## Proteome changes in human HCT116 colorectal cancer cells after 20 µM berberine

HCT116 colorectal carcinoma cells were treated with 20 µM berberine or with DMSO vehicle for 48 hours. Berberine is a plant alkaloid that targets mitochondria and slows cancer cell proliferation. Whole-cell lysates were compared by label-free LC-MS/MS.

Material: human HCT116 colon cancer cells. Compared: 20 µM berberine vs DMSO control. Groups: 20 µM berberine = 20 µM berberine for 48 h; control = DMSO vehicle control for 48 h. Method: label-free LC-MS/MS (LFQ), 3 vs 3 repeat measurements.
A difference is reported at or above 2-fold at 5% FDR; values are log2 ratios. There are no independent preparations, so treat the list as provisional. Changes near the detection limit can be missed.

Of 3601 proteins tested, 12 were higher and 74 lower in “20 µM berberine” than in “control”.

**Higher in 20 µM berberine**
Gene name	Protein id	Name	Log2 ratio	Same direction in
EVPL	Q92817	Envoplakin	+1.7	3/3
CHCHD2/CHCHD2P9	Q9Y6H1	Coiled-coil-helix-coiled-coil-helix domain-containing protein 2	+1.5	3/3
FTH1	P02794	Ferritin heavy chain	+1.4	3/3
PISD	Q9UG56	Phosphatidylserine decarboxylase proenzyme, mitochondrial	+1.4	2/2
PDLIM3	Q53GG5	PDZ and LIM domain protein 3	+1.3	3/3
PPL	O60437	Periplakin	+1.3	3/3
FOSL1	P15407	Fos-related antigen 1	+1.2	3/3
PPP1R9B	Q96SB3	Neurabin-2	+1.2	3/3
ITPRID2	P28290	Protein ITPRID2	+1.1	3/3
ZNF185	O15231	Zinc finger protein 185	+1.1	3/3
KRT7	P08729	Keratin, type II cytoskeletal 7	+1.0	3/3
SLC39A10	Q9ULF5	Zinc transporter ZIP10	+1.0	3/3

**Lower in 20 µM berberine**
Gene	Accession	Protein	Log2 ratio	Same direction in
MRPL13	Q9BYD1	Large ribosomal subunit protein uL13m	-4.1	2/2
FAT1	Q14517	Protocadherin Fat 1	-4.0	3/3
NCAPD2	Q15021	Condensin complex subunit 1	-3.0	3/3
PPP2R1B	P30154	Serine/threonine-protein phosphatase 2A 65 kDa regulatory subunit A beta isoform	-2.5	3/3
MRPL19	P49406	Large ribosomal subunit protein bL19m	-2.4	3/3
INF2	Q27J81	Inverted formin-2	-2.3	3/3
FHL2	Q14192	Four and a half LIM domains protein 2	-2.2	3/3
POLD1	P28340	DNA polymerase delta catalytic subunit	-2.1	3/3
POLRMT	O00411	DNA-directed RNA polymerase, mitochondrial	-2.1	2/2
MRPL30	Q8TCC3	Large ribosomal subunit protein uL30m	-2.0	3/3
CPD	O75976	Carboxypeptidase D	-1.9	3/3
TBRG4	Q969Z0	FAST kinase domain-containing protein 4	-1.9	3/3
LMAN2	Q12907	Vesicular integral-membrane protein VIP36	-1.9	3/3
MRPS30	Q9NP92	Large ribosomal subunit protein mL65	-1.8	2/2
PTCD3	Q96EY7	Small ribosomal subunit protein mS39	-1.8	3/3
NCAPG	Q9BPX3	Condensin complex subunit 3	-1.7	3/3
MRPL28	Q13084	Large ribosomal subunit protein bL28m	-1.7	3/3
MRPL17	Q9NRX2	Large ribosomal subunit protein bL17m	-1.7	3/3
MRPS18B	Q9Y676	Small ribosomal subunit protein mS40	-1.6	3/3
ADD1	P35611	Alpha-adducin	-1.6	3/3
DHX40	Q8IX18	Probable ATP-dependent RNA helicase DHX40	-1.6	3/3
KIF11	P52732	Kinesin-like protein KIF11	-1.5	3/3
HMGCS1	Q01581	Hydroxymethylglutaryl-CoA synthase, cytoplasmic	-1.5	3/3
DNAAF5	Q86Y56	Dynein axonemal assembly factor 5	-1.4	3/3
GLUL	P15104	Glutamine synthetase	-1.4	3/3
BRAT1	Q6PJG6	Integrator complex assembly factor BRAT1	-1.4	3/3
CYCS	P99999	Cytochrome c	-1.3	3/3
MRPL45	Q9BRJ2	Large ribosomal subunit protein mL45	-1.3	3/3
RETSAT	Q6NUM9	All-trans-retinol 13,14-reductase	-1.3	3/3
CKS2	P33552	Cyclin-dependent kinases regulatory subunit 2	-1.3	3/3
NAGK	Q9UJ70	N-acetyl-D-glucosamine kinase	-1.3	2/2
SLC38A2	Q96QD8	Sodium-coupled neutral amino acid symporter 2	-1.3	3/3
MRPL14	Q6P1L8	Large ribosomal subunit protein uL14m	-1.3	3/3
NR2F2	P24468	COUP transcription factor 2	-1.2	3/3
MRPL3	P09001	Large ribosomal subunit protein uL3m	-1.2	3/3
GRSF1	Q12849	G-rich sequence factor 1	-1.2	3/3
MRPS5	P82675	Small ribosomal subunit protein uS5m	-1.2	3/3
SEC63	Q9UGP8	Translocation protein SEC63 homolog	-1.2	3/3
MDN1	Q9NU22	Midasin	-1.2	3/3
TOR1AIP2	Q8NFQ8	Torsin-1A-interacting protein 2	-1.2	3/3
MAN1A1	P33908	Mannosyl-oligosaccharide 1,2-alpha-mannosidase IA	-1.2	3/3
FANCI	Q9NVI1	Fanconi anemia group I protein	-1.2	3/3
MRPL11	Q9Y3B7	Large ribosomal subunit protein uL11m	-1.2	3/3
MRPS35	P82673	Small ribosomal subunit protein mS35	-1.2	3/3
HLA-C	P10321	HLA class I histocompatibility antigen, C alpha chain	-1.2	3/3
RBM3	P98179	RNA-binding protein 3	-1.2	3/3
TELO2	Q9Y4R8	Telomere length regulation protein TEL2 homolog	-1.2	3/3
ZW10	O43264	Centromere/kinetochore protein zw10 homolog	-1.2	3/3
APOBEC3C	Q9NRW3	DNA dC->dU-editing enzyme APOBEC-3C	-1.1	3/3
RIC8A	Q9NPQ8	Chaperone Ric-8A	-1.1	2/2
MRPL24	Q96A35	Large ribosomal subunit protein uL24m	-1.1	3/3
PLXNB2	O15031	Plexin-B2	-1.1	3/3
HERC4	Q5GLZ8	Probable E3 ubiquitin-protein ligase HERC4	-1.1	3/3
UTP6	Q9NYH9	U3 small nucleolar RNA-associated protein 6 homolog	-1.1	3/3
SLC39A14	Q15043	Metal cation symporter ZIP14	-1.1	2/2
USP11	P51784	Ubiquitin carboxyl-terminal hydrolase 11	-1.1	3/3
CDK1	P06493	Cyclin-dependent kinase 1	-1.1	3/3
EIF1	P41567	Eukaryotic translation initiation factor 1	-1.1	3/3
SCARB2	Q14108	Lysosome membrane protein 2	-1.1	3/3
EMC1	Q8N766	ER membrane protein complex subunit 1	-1.0	3/3

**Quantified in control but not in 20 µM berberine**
Gene	Accession	Protein	Replicates detected
DDX11L8/DDX12P/DDX11	A8MPP1	Putative ATP-dependent DNA helicase DDX11-like protein 8	3/3
MRPL37	Q9BZE1	Large ribosomal subunit protein mL37	3/3
KEAP1	Q14145	Kelch-like ECH-associated protein 1	3/3
MT-CO1	P00395	Cytochrome c oxidase subunit 1	3/3
SCD	O00767	Stearoyl-CoA desaturase	3/3
MRPL16	Q9NX20	Large ribosomal subunit protein uL16m	3/3
FRYL	O94915	Protein furry homolog-like	3/3
POLR1A	O95602	DNA-directed RNA polymerase I subunit RPA1	3/3
MRPS21	P82921	Small ribosomal subunit protein bS21m	3/3
CD46	P15529	Membrane cofactor protein	3/3
MRPS12	O15235	Small ribosomal subunit protein uS12m	3/3
MRPL9	Q9BYD2	Large ribosomal subunit protein bL9m	3/3
AAMP	Q13685	Angio-associated migratory cell protein	3/3
SDCBP	O00560	Syntenin-1	3/3

Decreases include many mitochondrial ribosomal proteins and the mitochondrial RNA polymerase POLRMT, as well as mitotic proteins such as condensin subunits, KIF11 and CDK1, in line with slowed growth. The plakins envoplakin and periplakin and keratin 7 increase. Each condition was a single culture measured repeatedly, so large folds in individual proteins such as FAT1 may partly reflect culture-to-culture variation.